**Adenylosuccinate lyase (ADSL), Gallus gallus**

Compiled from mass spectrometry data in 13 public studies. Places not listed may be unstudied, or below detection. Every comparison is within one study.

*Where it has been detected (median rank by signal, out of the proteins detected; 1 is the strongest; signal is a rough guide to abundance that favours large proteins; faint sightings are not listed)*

- liver | rank 210 of 3300 (2 studies, 170 to 250)
- skeletal muscle | rank 130 of 1000 (1 study)
- DT40 cells | rank 370 of 5100 (2 studies, 330 to 410)
- breast muscle | rank 350 of 1300 (1 study)
- blood plasma | rank 360 of 660 (1 study)
- midbrain | rank 1300 of 5800 (1 study)
- chondrogenic micromass culture | rank 1400 of 5900 (1 study)
- DF-1 cells | rank 1000 of 2800 (1 study)
- embryonic fibroblasts | rank 930 of 2300 (1 study)
- DF-1 cells (Gallus gallus with Infectious bursal disease virus) | rank 1100 of 2900 (1 study)
- brain | rank 2200 of 6300 (1 study)
- bursa of Fabricius (Gallus gallus with Reticuloendotheliosis virus) | rank 2100 of 5600 (1 study)

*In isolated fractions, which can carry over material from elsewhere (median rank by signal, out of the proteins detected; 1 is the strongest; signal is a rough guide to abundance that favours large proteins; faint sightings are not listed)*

- pectoralis major muscle, sarcoplasmic reticulum | rank 140 of 1700 (1 study)
- DT40 cells, chromatin | rank 1400 of 5700 (1 study)